== Proteins in a membrane-enriched fraction of the synthetic minimal bacterium JCVI-syn3A ==

JCVI-syn3A is a cell-wall-less bacterium whose chemically synthesized genome is a pared-down version of the Mycoplasma mycoides subsp. capri genome, keeping only genes needed for robust growth in axenic culture. Cells were grown to stationary phase in SP4 medium with added maltose, which supplies the sugar that mycoplasmas use to attach single hexoses to surface proteins. Washed cells were burst by osmotic shock, and a membrane-rich pellet was collected by ultracentrifugation and digested with trypsin for tandem mass spectrometry.

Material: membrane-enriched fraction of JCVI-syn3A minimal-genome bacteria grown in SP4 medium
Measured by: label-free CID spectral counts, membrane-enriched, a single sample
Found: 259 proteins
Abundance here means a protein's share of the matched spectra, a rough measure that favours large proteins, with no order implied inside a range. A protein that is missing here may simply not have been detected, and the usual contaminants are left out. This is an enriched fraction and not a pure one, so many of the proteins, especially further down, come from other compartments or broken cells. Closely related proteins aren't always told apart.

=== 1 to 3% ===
Chaperone protein DnaK (dnaK); Enolase (eno); Elongation factor G (fus); Glycerol kinase (glpK); L-lactate dehydrogenase (ldh); Lon protease (lon); Dihydrolipoyl dehydrogenase (lpdA); DNA-directed RNA polymerase subunit beta (rpoB); DNA-directed RNA polymerase subunit beta' (rpoC); Protein translocase subunit SecA (secA); IstB-like ATP binding family protein (TS59_0675); Elongation factor Tu (tuf).

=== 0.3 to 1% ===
Acetate kinase (ackA); Alanine--tRNA ligase (alaS); Alanine dehydrogenase (ald); Arginine--tRNA ligase (argS); Asparagine--tRNA ligase (asnS); ATP synthase subunit beta (atpD); ATP synthase gamma chain (atpG); FMN dependent NADH:quinone oxidoreductase (azoR); Deoxyribose-phosphate aldolase (deoC); Chromosomal replication initiator protein DnaA (dnaA); Chaperone protein DnaJ (dnaJ); Fructose-1,6-bisphosphate aldolase, class II (fba); Signal recognition particle protein (ffh).
ATP-dependent zinc metalloprotease FtsH (ftsH); Signal recognition particle receptor FtsY (ftsY); Cell division protein FtsZ (ftsZ); Glyceraldehyde-3-phosphate dehydrogenase (gap); NADP-dependent glyceraldehyde-3-phosphate dehydrogenase (gapN); Aspartyl/glutamyl-tRNA(Asn/Gln) amidotransferase subunit B (gatB); Glutamate--tRNA ligase (gltX); Serine hydroxymethyltransferase (glyA); Glycine--tRNA ligase (glyS); 2,3-bisphosphoglycerate-independent phosphoglycerate mutase (gpmI); Transcription elongation factor GreA (greA); Protein GrpE (grpE); DNA topoisomerase (ATP-hydrolyzing) (gyrA).
DNA gyrase subunit B (gyrB); Histidine--tRNA ligase (hisS); Heat-inducible transcription repressor HrcA (hrcA); Isoleucine--tRNA ligase (ileS); Translation initiation factor IF-2 (infB); Lipoprotein B (lppB); Lysine--tRNA ligase (lysS); ribonucleoside-diphosphate reductase (nrdF); Protein NrdI (nrdI); Transcription termination/antitermination protein NusA (nusA); DNA topoisomerase 4 subunit A (parC); Pyruvate dehydrogenase E1 component subunit alpha (pdhA); Pyruvate dehydrogenase E1 component subunit beta (pdhB).
Dihydrolipoamide acetyltransferase component of pyruvate dehydrogenase complex (pdhC); ATP-dependent 6-phosphofructokinase (pfkA); Glucose-6-phosphate isomerase (pgi); Phosphoglycerate kinase (pgk); Phenylalanine--tRNA ligase alpha subunit (pheS); Phenylalanine--tRNA ligase beta subunit (pheT); DNA polymerase I (polA); DNA polymerase III PolC-type (polC); Peptide chain release factor 1 (prfA); ribose-phosphate diphosphokinase (prs); Phosphate ABC transporter, ATP-binding protein (pstB); Phosphoenolpyruvate-protein phosphotransferase (ptsI); Adenylosuccinate synthetase (purA).
Pyruvate kinase (pyk); CTP synthase (pyrG); Ribonuclease J (rnjA); Large ribosomal subunit protein uL1 (rplA); Large ribosomal subunit protein uL2 (rplB); Large ribosomal subunit protein uL3 (rplC); Large ribosomal subunit protein uL4 (rplD); Large ribosomal subunit protein uL6 (rplF); Large ribosomal subunit protein bL9 (rplI); Large ribosomal subunit protein bL12 (rplL); Large ribosomal subunit protein uL15 (rplO); Large ribosomal subunit protein uL24 (rplX); Large ribosomal subunit protein uL29 (rpmC).
DNA-directed RNA polymerase subunit alpha (rpoA); Small ribosomal subunit protein uS2 (rpsB); Small ribosomal subunit protein uS3 (rpsC); Small ribosomal subunit protein uS4 (rpsD); Small ribosomal subunit protein bS6 (rpsF); Small ribosomal subunit protein uS8 (rpsH); Small ribosomal subunit protein uS11 (rpsK); Small ribosomal subunit protein uS17 (rpsQ); Serine--tRNA ligase (serS); Chromosome partition protein Smc (smc); Trigger factor (tig); Transketolase (tkt); DNA topoisomerase 1 (topA).
Triosephosphate isomerase (tpiA); Thioredoxin reductase (trxB); Branched-chain amino acid transport system / permease component family protein (TS59_0009); P60 surface lipoprotein (TS59_0011); ABC transporter domain-containing protein (TS59_0030); Helix-turn-helix domain, rpiR family protein (TS59_0043); thioredoxin-dependent peroxiredoxin (TS59_0054); HAD hydrolase, IIB family protein (TS59_0073); HAD hydrolase, IIB family protein (TS59_0086); GNAT family N-acetyltransferase (TS59_0176); FAD dependent oxidoreductase domain-containing protein (TS59_0293); NADH oxidase (TS59_0297); Metallo-beta-lactamase superfamily protein (TS59_0332).
FtsX-like permease family protein (TS59_0506); RNA polymerase sigma factor (TS59_0515); Export membrane family protein (TS59_0520); Penta-phosphate guanosine-3'-pyrophosphohydrolase (TS59_0522); DAK2 domain fusion YloV family protein (TS59_0528); OB-fold nucleic acid binding domain protein (TS59_0545); Lipoprotein (TS59_0548); Cell division protein SepF (TS59_0644); EDD, DegV family domain protein (TS59_0754); ABC transporter family protein (TS59_0789); Phosphoglucomutase/phosphomannomutase, C-terminal domain protein (TS59_0910); Ribonucleoside-diphosphate reductase (TS59_0936); Phosphotransferase system, EIIC family protein (TS59_0945).
tRNA N6-adenosine threonylcarbamoyltransferase (tsaD); Elongation factor Ts (tsf); Uracil phosphoribosyltransferase (upp); UvrABC system protein A (uvrA); UvrABC system protein C (uvrC).

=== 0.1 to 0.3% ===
Adenylate kinase (adk); ATP synthase subunit alpha (atpA); ATP synthase subunit b (atpF); GTPase Obg (cgtA); Glucose-specific phosphotransferase enzyme IIA component (crr); Peptide deformylase (def); Dihydroxyacetone kinase, DhaK subunit (dhaK); Replicative DNA helicase (dnaB); DNA polymerase III subunit gamma/tau (dnaX); Elongation factor P (efp); GTPase Der (engA); Ribosome-recycling factor (frr); tRNA uridine 5-carboxymethylaminomethyl modification enzyme MnmG (gidA); UDP-galactopyranose mutase (glf); Guanylate kinase (gmk); DNA-binding protein HU 1 (hupA); L-threonine dehydratase catabolic TdcB (ilvA); Elongation factor 4 (lepA); Methionine aminopeptidase (map); Magnesium-transporting ATPase, P-type 1 (mgtA); Glucosamine-6-phosphate deaminase (nagB); Putative N-acetylmannosamine-6-phosphate 2-epimerase (nanE); Transcription termination/antitermination protein NusG (nusG); DNA topoisomerase (ATP-hydrolyzing) (parE); Pyrimidine-nucleoside phosphorylase (pdp); Phosphonate ABC transporter, ATP-binding protein (phnC); Inorganic pyrophosphatase (ppa); Proline--tRNA ligase (proS); Phosphate acetyltransferase (pta).
Peptidyl-tRNA hydrolase (pth); dITP/XTP pyrophosphatase (rdgB); Ribosome maturation factor RimP (rimP); Ribonuclease 3 (rnc); Ribonuclease R (rnr); Ribonuclease Y (rny); Ribulose-phosphate 3-epimerase (rpe); Ribose 5-phosphate isomerase B (rpiB); Large ribosomal subunit protein uL5 (rplE); Large ribosomal subunit protein uL16 (rplP); Large ribosomal subunit protein bL17 (rplQ); Large ribosomal subunit protein uL18 (rplR); Large ribosomal subunit protein bL19 (rplS); Large ribosomal subunit protein bL20 (rplT); Large ribosomal subunit protein uL23 (rplW); Large ribosomal subunit protein bL27 (rpmA); 50S ribosomal protein L31 (rpmE); Small ribosomal subunit protein uS5 (rpsE); Small ribosomal subunit protein uS7 (rpsG); Small ribosomal subunit protein uS12 (rpsL); Small ribosomal subunit protein uS13 (rpsM); Small ribosomal subunit protein uS19 (rpsS); Ribosomal RNA small subunit methyltransferase H (rsmH); Segregation and condensation protein B (scpB); Thymidine kinase (tdk); Threonine--tRNA ligase (thrS); tRNA modification GTPase MnmE (trmE); Thioredoxin (trxA); ABC transporter family protein (TS59_0010).
NAD binding domain of 6-phosphogluconate dehydrogenase family protein (TS59_0034); Membrane transport family protein (TS59_0035); tRNA-dihydrouridine synthase (TS59_0068); Lipoprotein (TS59_0109); Glycerophosphoryl diester phosphodiesterase family protein (TS59_0167); Uncharacterized protein (TS59_0169); DHHA1 domain protein (TS59_0170); PTS system, glucose-like IIB component domain protein (TS59_0186); Probable cytosol aminopeptidase (TS59_0188); Oligopeptide/dipeptide ABC transporter, ATP-binding, C-terminal domain protein (TS59_0208); ABC transporter family protein (TS59_0253); lipoate--protein ligase (TS59_0298); HAD ATPase, P-type, IC family protein (TS59_0321); Uncharacterized protein (TS59_0325); tRNA threonylcarbamoyladenosine biosynthesis protein TsaE (TS59_0344); Nitroreductase family protein (TS59_0391); Uncharacterized protein (TS59_0409); Membrane protein (TS59_0412); Shikimate kinase family protein (TS59_0426); ABC transporter family protein (TS59_0481); DJ-1 family protein (TS59_0507); DEAD/DEAH box helicase family protein (TS59_0518); Asp23 family protein (TS59_0529); YmdB-like family protein (TS59_0539); Phosphomannose isomerase type I family protein (TS59_0543); Prolipoprotein (TS59_0547); Peptidase M13 family protein (TS59_0552); RNA 2'-O ribose methyltransferase substrate binding family protein (TS59_0556); lipoate--protein ligase (TS59_0577).
Uncharacterized protein (TS59_0589); Dipeptidase family protein (TS59_0605); Uncharacterized protein (TS59_0634); Membrane protein (TS59_0639); Pseudouridine synthase (TS59_0640); Uncharacterized protein (TS59_0653); Uncharacterized protein (TS59_0668); HAD hydrolase, IIB family protein (TS59_0676); Putative tRNA (cytidine(34)-2'-O)-methyltransferase (TS59_0677); ATP synthase alpha/beta chain, C terminal domain protein (TS59_0680); tRNA binding domain protein (TS59_0753); EDD, DegV family domain protein (TS59_0755); Carbamate kinase (TS59_0770); Lipoprotein (TS59_0782); FtsX-like permease family protein (TS59_0785); Energy-coupling factor transporter ATP-binding protein EcfA2 (TS59_0788); TrkA-C domain protein (TS59_0835); Amidase family protein (TS59_0837); DNA 3'-5' helicase (TS59_0844); Glycosyl transferase 2 family protein (TS59_0846); Prolipoprotein (TS59_0850); High affinity transport system p37 family protein (TS59_0880); Uridine phosphorylase (TS59_0916); HAD ATPase, P-type, IC family protein (TS59_0997); Uncharacterized protein (TS59_1040); UDP-glucose 4-epimerase (TS59_1066); Pyridine nucleotide-disulfide oxidoreductase family protein (TS59_1135); Tyrosine--tRNA ligase (tyrS); Valine--tRNA ligase (valS).
Ribosome-binding ATPase YchF (ychF); Ribosome biogenesis GTPase A (ylqF); Probable GTP-binding protein EngB (ysxC).

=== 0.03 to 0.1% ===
DNA primase (dnaG); Methionyl-tRNA formyltransferase (fmt); HPr kinase/phosphorylase (hprK); Leucine--tRNA ligase (leuS); Methionine--tRNA ligase (metG); Formamidopyrimidine-DNA glycosylase (mutM); Large ribosomal subunit protein uL11 (rplK); Large ribosomal subunit protein uL13 (rplM); Small ribosomal subunit protein uS10 (rpsJ); Small ribosomal subunit protein bS16 (rpsP); tRNA(Ile)-lysidine synthase (tilS); Tryptophan--tRNA ligase (trpS); Branched-chain amino acid transport system / permease component family protein (TS59_0008); DNA polymerase III, delta subunit (TS59_0045); Metallopeptidase M24 family protein (TS59_0394); Uncharacterized protein (TS59_0586); Alpha/beta hydrolase fold family protein (TS59_0643); Lipoprotein (TS59_1051).
UvrABC system protein B (uvrB).

Most of the highest-ranked proteins are cytoplasmic machinery: the chaperone DnaK, elongation factors Tu and G, RNA polymerase subunits and glycolytic enzymes such as lactate dehydrogenase, enolase and glyceraldehyde-3-phosphate dehydrogenase. A pellet from a single ultracentrifugation is a crude membrane fraction, so these likely include carryover, although EF-Tu and some glycolytic enzymes are known to sit on the surface of mycoplasmas. Genuine membrane components are also present, among them the SecA translocase, a PTS EIIC sugar transporter, ABC transporter subunits and surface lipoproteins such as P60.